Thioredoxin domain-containing protein (LOC100499879), Glycine max

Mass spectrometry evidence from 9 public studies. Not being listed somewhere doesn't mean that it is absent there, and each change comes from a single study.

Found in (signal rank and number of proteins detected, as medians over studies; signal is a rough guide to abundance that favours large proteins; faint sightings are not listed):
  radicle — rank 270 of 3100 (1 study)
  seed — rank 520 of 3500 (1 study)
  root — rank 680 of 5500 (1 study)
  alternative protein food — rank 760 of 4300 (1 study)
  leaf (Glycine max with Tetranychus urticae) — rank 450 of 840 (1 study)
  tofu — rank 750 of 1300 (1 study)
  leaf — rank 1100 of 1900 (3 studies, 530 to 1200)

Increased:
  Tetranychus urticae infestation (21 days) vs not infested [leaves of soybean plants (Glycine max)]: 7.5x (n=3)